SM 33:1;O3

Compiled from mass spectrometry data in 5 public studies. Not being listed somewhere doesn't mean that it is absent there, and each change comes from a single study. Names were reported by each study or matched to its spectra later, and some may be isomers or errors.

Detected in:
- aortic valve (Homo sapiens) — 1 study
- blood (Homo sapiens) — 1 study
- ear skin (Mus musculus) — 1 study
- blood plasma (Mus musculus) — 1 study
- lung (Mus musculus) — 1 study

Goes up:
- tricuspid aortic valve tissue from female patients with fibro-calcific aortic valve disease | fibrotic vs mildly diseased section | 3.6× (n=6)
- tricuspid aortic valve tissue from female patients with fibro-calcific aortic valve disease | calcific vs mildly diseased section | 5.5× (n=6)
- tricuspid aortic valve tissue from male patients with fibro-calcific aortic valve disease | calcific vs mildly diseased section | 2.1× (n=8)
- bicuspid aortic valve tissue from female patients with fibro-calcific aortic valve disease | calcific vs mildly diseased section | 3.8× (n=4)
- bicuspid aortic valve tissue from male patients with fibro-calcific aortic valve disease | calcific vs mildly diseased section | 2.4× (n=4)